## 5571265 Peptidase M20 dimerisation domain-containing protein in Aedes aegypti

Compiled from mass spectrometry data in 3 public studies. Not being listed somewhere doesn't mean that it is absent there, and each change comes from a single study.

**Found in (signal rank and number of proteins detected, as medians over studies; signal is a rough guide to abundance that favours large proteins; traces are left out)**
midgut; no. 110 of 2900 (1 study)
embryo (Aedes aegypti with Wolbachia pipientis); no. 76 of 1000 (1 study)
Aag-2 cells; no. 330 of 1400 (1 study)
testis (Aedes aegypti with Wolbachia pipientis); no. 660 of 2400 (1 study)
Aag-2 cells (Aedes aegypti with Chikungunya virus); no. 500 of 1300 (1 study)

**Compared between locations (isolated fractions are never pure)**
early embryo vs testis — Aedes aegypti — 4× higher (n=3)